# Siva1 Apoptosis regulatory protein Siva, Mus musculus [O54926]

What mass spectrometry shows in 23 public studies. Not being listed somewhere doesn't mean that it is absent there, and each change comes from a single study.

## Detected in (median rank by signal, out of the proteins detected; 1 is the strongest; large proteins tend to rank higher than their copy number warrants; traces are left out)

embryonic fibroblasts — #4100 of 6900 (3 studies, 2900 to 5500)
neural progenitor cells — #4200 of 6300 (1 study)
embryonic stem cells — #4200 of 6100 (2 studies, 3400 to 5000)
CD8+ T cells — #4900 of 7900 (1 study)
testis — #5400 of 8600 (1 study)

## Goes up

primary B cells from mouse lymph nodes | activated vs naive | quantified only in Activated control (n=3)
B cells purified from lymph nodes of adult C57BL/6 mice | anti-CD40 + IL-4 (40 h) vs naive | quantified only in CD40 + IL-4 (n=3)
B cells purified from lymph nodes of adult C57BL/6 mice | anti-IgM (40 h) vs naive | quantified only in IgM (n=3)
B cells purified from lymph nodes of adult C57BL/6 mice | anti-IgM + anti-CD40 (40 h) vs naive | quantified only in IgM + CD40 (n=3)
B cells purified from lymph nodes of adult C57BL/6 mice | anti-IgM + anti-CD40 + IL-4 (40 h) vs naive | quantified only in IgM + CD40 + IL-4 (n=3)
B cells purified from lymph nodes of adult C57BL/6 mice | anti-IgM + IL-4 (40 h) vs naive | quantified only in IgM + IL-4 (n=3)
FACS-sorted blood progenitor cells from mice | GATA-2 -77 enhancer mutant vs wild type | 11× (n=3)
mouse C3H10T1/2 cells | Acly shRNA knockdown vs control | 1.6× (n=3)
primary CD4+ T cells from mice transduced with an empty vector | CD3/CD28 activation for 24 h vs non-stimulated, empty vector | 2.1× (n=4)
primary CD4+ T cells from mice transduced with an empty vector | CD3/CD28 activation for 48 h vs non-stimulated, empty vector | 2× (n=4)
CD8+ T cells from wild-type mice | CD3/CD28 stimulation for 48 h vs not stimulated, Foxk1 knockout | quantified only in KO 48 h (n=4)
mouse MBEC4 brain microvascular endothelial cells | low arginine vs normal arginine medium, both with GCN2iB | 2× (n=3)
sorted male germ cells from mouse testis | zygotene vs leptotene spermatocytes | 2.2× (n=3)

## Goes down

splenic follicular B cells from mice, sorted and activated in culture with anti-IgM and IL-4 for 24 h | Myc knockout vs control | 2.8× (n=3)
membrane fraction of bone marrow cells from INR leukemic mice cultured ex vivo | methyl beta-cyclodextrin (6 h) vs vehicle | 1.6× (n=3)
cultured Kras-driven mouse cancer cells (PMXS vector control line) | 24 h starvation vs untreated | 1.5× (n=3)
mouse embryonic fibroblasts with wild-type eIF2α (S/S) | 200 nM halofuginone (5 h) vs untreated, in eIF2α S/S cells | 1.6× (n=2)
mouse embryonic fibroblasts with non-phosphorylatable eIF2α (S51A, A/A) | 200 nM halofuginone (5 h) vs untreated, in eIF2α A/A cells | 1.9× (n=2)
46C mouse embryonic stem cells | 2i + LIF medium vs serum + LIF medium | 1.5× (n=2)
mouse EPP2 pancreatic cancer cells with doxycycline-induced Cas9 | Elp3 knockout vs control, both with 50 nM rapamycin | 1.6× (n=5)
mouse EPP2 pancreatic cancer cells with doxycycline-induced Cas9 | 50 nM rapamycin (40 h) vs DMSO in Elp3 knockout cells | 1.6× (n=5)
immortalized adult-derived mouse microglial (IMG) cells | LPS (24 h) vs untreated, in wild type cells | 1.5× (n=3)
immortalized adult-derived mouse microglial (IMG) cells | LPS (24 h) vs untreated, in Kdm5b knockout cells | 1.6× (n=3)
RAW264.7-Dox-Cas9 mouse macrophage cells with Cas9 induced by doxycycline | LPS vs untreated, in ROSA control knockout cells | 3.6× (n=3)
sorted male germ cells from mouse testis | early pachytene vs zygotene spermatocytes | 1.7× (n=3)

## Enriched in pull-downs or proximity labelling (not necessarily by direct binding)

anti-HA pull-downs from mouse B3 pre-B cells | HA-IKZF1 wild-type pull-down vs control cells pull-down | quantified only in IKZF1 wild type (n=3)